gamma-Glu-Gln

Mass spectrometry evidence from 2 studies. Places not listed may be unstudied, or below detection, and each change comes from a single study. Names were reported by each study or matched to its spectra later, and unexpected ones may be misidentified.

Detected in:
  embryonic liver (Mus musculus) — 1 study
  embryonic cerebrospinal fluid (Mus musculus) — 1 study
  blood serum (Mus musculus) — 1 study

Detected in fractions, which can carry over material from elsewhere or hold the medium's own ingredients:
  brain, tissue homogenate supernatant (Mus musculus with Staphylococcus aureus) — 1 study
  galea, tissue homogenate supernatant (Mus musculus with Staphylococcus aureus) — 1 study
  periprosthetic tissue, tissue homogenate supernatant (Mus musculus with Staphylococcus aureus) — 1 study

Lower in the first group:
  day 7 vs day 3 post-infection, in galea homogenate supernatant from C57BL/6J mice with S. aureus craniotomy infection: 1.6× (n=5)
  day 14 vs day 3 post-infection, in galea homogenate supernatant from C57BL/6J mice with S. aureus craniotomy infection: 3.6× (n=5)

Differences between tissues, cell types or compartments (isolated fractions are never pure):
  galea vs brain, day 3 post-infection, in Mus musculus tissue homogenate supernatant: 2.5× lower (n=5)